NELL2 (Protein kinase C-binding protein NELL2), Sus scrofa

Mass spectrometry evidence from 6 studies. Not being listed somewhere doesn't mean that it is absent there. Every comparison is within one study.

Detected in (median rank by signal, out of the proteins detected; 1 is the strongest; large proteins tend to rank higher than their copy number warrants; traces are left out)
- cerebrospinal fluid | #110 of 740 (1 study)
- blood plasma | #240 of 1000 (1 study)
- blood serum | #210 of 320 (1 study)
- granulosa cells | #1000 of 3100 (1 study)
- pituitary gland | #1600 of 6400 (1 study)
- caudate nucleus | #3000 of 5100 (1 study)

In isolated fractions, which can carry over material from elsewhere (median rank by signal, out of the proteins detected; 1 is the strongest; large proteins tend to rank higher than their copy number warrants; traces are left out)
- blood plasma, depleted of abundant proteins | #270 of 1100 (1 study)

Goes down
- blood plasma of female Yorkshire pigs depleted of abundant proteins, 36 h into the experiment | abdominal sepsis with early APRV vs sham laparotomy | 2.1-fold (n=4)